## SLC25A3 Solute carrier family 25 member 3 in Homo sapiens (entries 1 to 255 of 1278)

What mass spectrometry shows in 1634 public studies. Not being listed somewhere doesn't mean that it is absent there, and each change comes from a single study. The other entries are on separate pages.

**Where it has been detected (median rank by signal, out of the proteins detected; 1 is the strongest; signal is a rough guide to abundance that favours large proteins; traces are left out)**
• induced hepatocytes | #11 of 5900 (1 study)
• interventricular septum | #20 of 5400 (1 study)
• temporal cortex | #22 of 4800 (2 studies, 21 to 24)
• JHOC-5 cells | #28 of 6900 (2 studies, 20 to 35)
• LX-2 cells | #36 of 7300 (2 studies, 29 to 43)
• KM12C cells | #39 of 6800 (1 study)
• differentiated neurons | #27 of 3200 (1 study)
• NCI-H660 cells | #47 of 9500 (1 study)
• cardiac microtissue | #29 of 3300 (1 study)
• SK-MEL-2 cells | #43 of 6600 (1 study)
• glioma stem cells | #48 of 7000 (3 studies, 47 to 250)
• valve interstitial cells | #52 of 7600 (1 study)
• Calu-3 cells | #52 of 7400 (2 studies, 51 to 54)
• HEK293 Flp-In cells | #56 of 8400 (1 study)
• KM12SM cells | #50 of 6700 (1 study)
• KM12L4a cells | #48 of 5600 (1 study)
• PEO1 cells | #53 of 6300 (1 study)
• brainstem | #43 of 4000 (1 study)
• right ventricle myocardium | #37 of 2600 (1 study)
• iPSC-derived endothelial cells | #63 of 6700 (1 study)
• cardiac organoids | #56 of 5200 (2 studies, 22 to 90)
• MUTZ-3 cells | #50 of 4200 (1 study)
• pluripotent stem cells | #59 of 5600 (1 study)
• KURAMOCHI cells | #57 of 5100 (1 study)
• Flp-In T-REx 293 cells | #74 of 8300 (1 study)
• patient-derived tumoroids | #67 of 6600 (1 study)
• dentate gyrus | #59 of 4900 (1 study)
• IGROV1 cells | #61 of 5200 (1 study)
• MDA-MB-231-LM2 cells | #64 of 5600 (1 study)
• PSN1 cells | #81 of 8900 (1 study)
• colon goblet cells | #71 of 6800 (1 study)
• neuroepithelial stem cells | #50 of 3200 (1 study)
• Merkel cell carcinoma xenograft tumor (Homo sapiens with Mus musculus) | #91 of 11000 (1 study)
• OVSAHO cells | #65 of 5000 (1 study)
• patient-derived glioblastoma cells | #60 of 4100 (1 study)
• heart | #46 of 2400 (6 studies, 25 to 220)
• LPS141 cells | #78 of 6600 (1 study)
• A2780 cells | #82 of 7300 (3 studies, 72 to 300)
• CD4+ CAR-T cells | #69 of 5100 (1 study)
• NIH:OVCAR-3 cells | #68 of 4900 (1 study)
• HEL cells | #72 of 5500 (1 study)
• OV231 cells | #83 of 7200 (1 study)
• intermediate monocytes | #63 of 4100 (1 study)
• neural stem cells | #90 of 8400 (2 studies, 86 to 95)
• left ventricle myocardium | #51 of 2700 (3 studies, 34 to 290)
• proximal tubular epithelial cells | #82 of 6400 (1 study)
• left ventricle | #73 of 5000 (5 studies, 9 to 190)
• adrenal gland | #82 of 6300 (3 studies, 23 to 120)
• H441 cells | #91 of 7600 (3 studies, 85 to 180)
• right atrial appendage | #66 of 3900 (1 study)
• H1299 cells | #91 of 7300 (3 studies, 21 to 510)
• iPSC-derived cardioids | #73 of 4600 (1 study)
• cultured adipocytes | #84 of 6000 (1 study)
• D283 Med cells | #110 of 9600 (1 study)
• CuFi-5 cells | #67 of 3700 (1 study)
• transplanted colon organoids | #77 of 4700 (1 study)
• HMy2.C1R cells | #99 of 7700 (1 study)
• NCI-H292 cells | #51 of 2000 (1 study)
• RH36 cells | #75 of 4300 (1 study)
• LNCaP AI cells | #95 of 6700 (1 study)
• Huh7 cells (Homo sapiens with MERS coronavirus) | #97 of 6900 (1 study)
• heart left ventricle | #68 of 3100 (5 studies, 39 to 120)
• SCaBER cells | #90 of 5400 (1 study)
• rectal cancer | #78 of 4000 (1 study)
• intrahepatic cholangiocarcinoma cell lines | #64 of 2700 (1 study)
• Huh7 cells (Homo sapiens with SARS coronavirus) | #100 of 6500 (1 study)
• skin tumor | #75 of 3500 (2 studies, 30 to 120)
• MNT-1 cells | #98 of 5800 (2 studies, 64 to 130)
• LGG275 astrocytoma cells | #94 of 5300 (1 study)
• intestinal organoid monolayers (Homo sapiens with microbial community) | #100 of 6300 (1 study)
• ES-2 cells | #92 of 4800 (1 study)
• Calu-3 cells (Homo sapiens with Severe acute respiratory syndrome coronavirus 2) | #120 of 7400 (4 studies, 53 to 340)
• MEG-01 cells | #120 of 7300 (2 studies, 59 to 170)
• osteoblasts | #120 of 7100 (1 study)
• astrocytes (Homo sapiens with Severe acute respiratory syndrome coronavirus 2) | #100 of 5600 (1 study)
• iPSC-derived microglia | #110 of 6500 (3 studies, 100 to 140)
• astrocytes (Homo sapiens with Human immunodeficiency virus 1 with Severe acute respiratory syndrome coronavirus 2) | #100 of 5600 (1 study)
• HSC-6 cells | #80 of 3200 (1 study)
• brain organoids (Homo sapiens with Oropouche virus) | #100 of 5200 (1 study)
• hepatocyte spheroids | #81 of 3200 (3 studies, 33 to 150)
• H460 cells | #100 of 4800 (2 studies, 73 to 130)
• limbal epithelial stem cells | #94 of 4100 (1 study)
• LNCaP cells | #100 of 5000 (8 studies, middle half 64 to 150)
• iPSC-derived midbrain dopaminergic neurons | #120 of 6800 (2 studies, 92 to 150)
• pheochromocytoma cells | #89 of 3600 (1 study)
• N/TERT-1 keratinocytes | #120 of 6900 (1 study)
• T-REx-293 cells | #130 of 7100 (2 studies, 41 to 210)
• diffuse intrinsic pontine glioma cells | #78 of 2600 (1 study)
• NCI-H2030 cells | #120 of 5600 (2 studies)
• pericytes | #120 of 6500 (1 study)
• T47D cells | #100 of 4300 (8 studies, middle half 80 to 150)
• BE(2)-C cells | #120 of 5400 (2 studies, 45 to 180)
• CD8+ CAR-T cells | #120 of 6400 (1 study)
• monocyte-derived mature dendritic cells (Homo sapiens with Human alphaherpesvirus 2) | #98 of 3900 (1 study)
• HepaRG cells | #75 of 2200 (3 studies, 63 to 880)
• glioblastoma stem cells | #87 of 2900 (2 studies, 66 to 110)
• CaOV3 cells | #120 of 5000 (1 study)
• EA.hy926 cells | #140 of 7900 (2 studies, 110 to 180)
• mature monocyte-derived dendritic cells (Homo sapiens with human herpesvirus 1) | #100 of 3800 (1 study)
• bile duct | #110 of 4600 (1 study)
• induced neurons | #120 of 5900 (5 studies, 78 to 840)
• peripheral blood leukemia cells | #120 of 5600 (3 studies, 110 to 140)
• mature monocyte-derived dendritic cells (Homo sapiens with human herpesvirus 2) | #100 of 3800 (1 study)
• blood outgrowth endothelial cells | #150 of 8300 (1 study)
• peripheral blood AML blasts | #120 of 5500 (1 study)
• jejunal enterocytes | #130 of 6200 (1 study)
• mature monocyte-derived dendritic cells | #100 of 3800 (1 study)
• hepatic stellate cells | #140 of 6400 (1 study)
• SF188 cells | #90 of 2800 (1 study)
• occipital cortex | #110 of 3800 (1 study)
• liver metastasis | #140 of 7000 (1 study)
• DAOY cells | #130 of 5900 (2 studies, 85 to 180)
• colorectal adenoma | #130 of 5200 (2 studies, 88 to 160)
• Huh7 cells | #140 of 6500 (14 studies, middle half 70 to 210)
• PC-3 cells | #130 of 5800 (10 studies, middle half 91 to 240)
• kidney cortex | #98 of 3100 (3 studies, 50 to 410)
• astrocytes | #110 of 4000 (3 studies, 77 to 250)
• Ishikawa cells | #130 of 5400 (2 studies, 48 to 210)
• Huh7 cells (Homo sapiens with Dengue virus) | #76 of 1800 (1 study)
• cerebral cortex | #130 of 5500 (5 studies, 71 to 240)
• iPSC-derived neurons | #150 of 6800 (6 studies, 72 to 330)
• liver endothelial cells | #160 of 8400 (1 study)
• cytotrophoblast progenitor cells | #97 of 2900 (1 study)
• anterior lens capsule | #130 of 5500 (1 study)
• cardiac endothelial cells | #170 of 8400 (1 study)
• thoracic aorta | #150 of 6800 (1 study)
• stem cell-derived cardiomyocyte aggregates | #120 of 4000 (1 study)
• EGI-1 cells | #140 of 5800 (1 study)
• HSMM-C3 cells | #120 of 4100 (1 study)
• CD4+CCR6+ T cells | #130 of 5000 (1 study)
• iPSC-derived cardiomyocytes | #130 of 4600 (8 studies, middle half 64 to 170)
• RD cells | #160 of 7700 (2 studies, 65 to 260)
• Huh-7 Lunet cells | #97 of 2700 (1 study)
• monocyte-derived mature dendritic cells (Homo sapiens with Human alphaherpesvirus 1) | #120 of 3900 (1 study)
• microglia | #160 of 7200 (1 study)
• RMG-1 cells | #96 of 2500 (1 study)
• MDA-MB-435 cells | #86 of 2000 (1 study)
• CD8+ T cell clones | #100 of 2800 (1 study)
• osteosarcoma cells | #160 of 7100 (1 study)
• epidermal keratinocytes | #100 of 2900 (3 studies, 12 to 340)
• myocardium | #100 of 2800 (1 study)
• H1944 cells | #99 of 2700 (1 study)
• low-grade serous ovarian cancer cells | #110 of 3400 (1 study)
• gastric cancer cell lines | #170 of 7500 (1 study)
• iPSC-derived astrocytes | #160 of 6800 (4 studies, 40 to 270)
• iPSC-derived dopaminergic neurons | #180 of 8800 (1 study)
• monocyte-derived mature dendritic cells | #120 of 3900 (1 study)
• cultured cancer cells | #180 of 8300 (1 study)
• HPAF-II cells | #100 of 2700 (3 studies, 100 to 380)
• brain endothelial cells | #180 of 8500 (1 study)
• T cells | #120 of 3700 (7 studies, 49 to 550)
• UMRC-2 cells | #97 of 2400 (1 study)
• cerebellum | #120 of 3700 (4 studies, 36 to 180)
• NUGC-4 cells | #96 of 2300 (1 study)
• 2-cell embryo | #160 of 6100 (1 study)
• prostate cancer cells | #140 of 4500 (4 studies, 65 to 870)
• HK-2 cells | #140 of 4600 (2 studies, 130 to 140)
• primary hepatocytes | #140 of 4900 (3 studies, 110 to 140)
• SK-MEL-28 cells | #170 of 7000 (2 studies, 77 to 260)
• RCC4 cells | #160 of 6300 (1 study)
• VCaP cells | #160 of 6300 (2 studies, 150 to 170)
• lung endothelial cells | #190 of 8500 (1 study)
• monocytes (Homo sapiens with Zika virus) | #110 of 2800 (1 study)
• parietal cortex | #130 of 3700 (1 study)
• HFF-1 cells (Homo sapiens with Human betaherpesvirus 5) | #150 of 5100 (1 study)
• DKFZ-BT66 cells | #160 of 5700 (1 study)
• NCI-H23 cells | #160 of 5400 (2 studies, 73 to 240)
• LS180 cells | #220 of 11000 (1 study)
• germinal vesicle oocytes | #170 of 6000 (1 study)
• lung microvascular endothelial cells | #150 of 4600 (1 study)
• thyroid gland | #140 of 4000 (3 studies, 55 to 480)
• OPM-2 cells | #200 of 8100 (1 study)
• Huh7 cells (Homo sapiens with Poliovirus) | #94 of 1800 (1 study)
• A1847 cells | #150 of 4400 (1 study)
• SKOV3-IP1 cells | #180 of 6300 (1 study)
• granulosa cells | #140 of 4000 (4 studies, 39 to 220)
• left atrium | #160 of 5300 (1 study)
• AC16 cells | #180 of 6500 (2 studies, 49 to 310)
• kidney endothelial cells | #210 of 8500 (1 study)
• ventricular zone | #120 of 2600 (1 study)
• prefrontal cortex | #160 of 5000 (2 studies, 77 to 250)
• motor cortex | #130 of 3000 (1 study)
• trophectoderm-like cells | #220 of 8600 (1 study)
• Ewing sarcoma cells | #200 of 7300 (1 study)
• CA1 region of hippocampus | #170 of 5300 (1 study)
• SK-MEL-239 cells | #160 of 4700 (1 study)
• keratinocytes | #150 of 4100 (6 studies, 66 to 670)
• pancreatic ductal adenocarcinoma xenograft (Homo sapiens with Mus musculus) | #130 of 2800 (1 study)
• cholangiocytes | #210 of 7500 (1 study)
• MFM223 and MDA-MB-231 cells | #200 of 6900 (1 study)
• A549 cells (Homo sapiens with Influenza A virus) | #200 of 7100 (4 studies, 160 to 380)
• 22Rv1 cells | #170 of 5100 (9 studies, middle half 140 to 300)
• HMC3 cells | #220 of 8100 (2 studies, 41 to 400)
• brain | #160 of 4300 (6 studies, 55 to 240)
• SCC-25 cells | #140 of 3300 (1 study)
• HCC1937 cells | #160 of 4100 (1 study)
• cortical plate | #130 of 2600 (1 study)
• sperm | #140 of 3300 (8 studies, middle half 66 to 260)
• liver spheroids | #150 of 3700 (2 studies, 94 to 210)
• macrophages | #150 of 3600 (2 studies, 31 to 270)
• OVCAR-8 cells | #190 of 6000 (3 studies, 83 to 1100)
• iPSC-derived midbrain progenitor cells | #200 of 6700 (1 study)
• bone marrow mesenchymal stem cells | #160 of 4000 (3 studies, 150 to 290)
• iPSC-derived macrophages | #170 of 4500 (4 studies, 110 to 240)
• OE19 cells | #140 of 3200 (1 study)
• olfactory mucosa | #150 of 3300 (1 study)
• A549 cells (Homo sapiens with Influenza B virus) | #180 of 5300 (1 study)
• 293T cells (Homo sapiens with Severe acute respiratory syndrome coronavirus 2) | #220 of 7600 (1 study)
• HEK293A cells | #170 of 4400 (1 study)
• OVCAR-3 cells | #220 of 7300 (3 studies, 100 to 450)
• placental villi (Homo sapiens with Zika virus) | #140 of 3200 (1 study)
• BT12 cells | #120 of 2400 (1 study)
• LP-1 cells | #230 of 8100 (1 study)
• right atrium | #190 of 5200 (2 studies, 170 to 200)
• Huh7 cells (Homo sapiens with Zika virus) | #110 of 1800 (1 study)
• WM239A cells | #220 of 7200 (1 study)
• MV4-11 cells | #200 of 6300 (6 studies, 72 to 420)
• KM12 cells | #190 of 5500 (2 studies, 160 to 220)
• gingival fibroblasts (Homo sapiens with Human alphaherpesvirus 1) | #190 of 5200 (1 study)
• hippocampus | #170 of 4100 (4 studies, 140 to 600)
• retina | #170 of 4100 (2 studies, 160 to 170)
• A375R cells | #200 of 5600 (1 study)
• amniotic fluid cells | #140 of 2700 (1 study)
• fibroblasts | #200 of 5700 (6 studies, 150 to 1000)
• IMR-32 cells | #150 of 3200 (1 study)
• HUVEC | #210 of 6000 (7 studies, 63 to 520)
• jejunal mucosa | #210 of 6400 (1 study)
• sputum | #130 of 2200 (2 studies, 86 to 160)
• SK-HEP-1 cells | #160 of 3600 (1 study)
• head and neck squamous cell carcinoma tumor | #260 of 9200 (1 study)
• exocrine pancreas | #210 of 5800 (2 studies, 200 to 220)
• substantia nigra | #150 of 3200 (4 studies, 62 to 350)
• MKN45 cells | #140 of 2400 (1 study)
• MDA-MB-415 cells | #170 of 4000 (1 study)
• BLM cells | #240 of 7700 (1 study)
• intracellular in epithelial cells (Pseudomonas aeruginosa with Homo sapiens) | #180 of 4200 (1 study)
• DU145 cells | #220 of 6200 (2 studies, 100 to 340)
• placental villi | #160 of 3200 (1 study)
• SeAx cells | #170 of 3500 (1 study)
• dermal fibroblasts | #210 of 5300 (10 studies, middle half 180 to 320)
• iPSC-derived cardiac cells | #240 of 6800 (1 study)
• type 1 skeletal muscle fibers | #120 of 1900 (1 study)
• pancreatic β-like cell spheroids | #140 of 2400 (1 study)
• soleus muscle | #200 of 4700 (2 studies, 43 to 350)
• differentiated neural progenitor cells | #220 of 5900 (1 study)
• MEL202 R625G-DEG cells | #260 of 7900 (1 study)
• THP-1 macrophages | #180 of 4000 (10 studies, middle half 160 to 390)
• UPMM3 cells | #170 of 3200 (1 study)
• SW1463 cells | #270 of 8600 (1 study)
• liver sinusoidal endothelial cells | #240 of 6800 (1 study)
• gastric tumor tissue | #110 of 1500 (1 study)
• retinal pigment epithelium | #250 of 7100 (1 study)
• articular chondrocytes | #250 of 7200 (1 study)
• giant cell tumor of bone cells | #250 of 7000 (1 study)
• metastatic pancreatic ductal adenocarcinoma tumor | #250 of 7000 (1 study)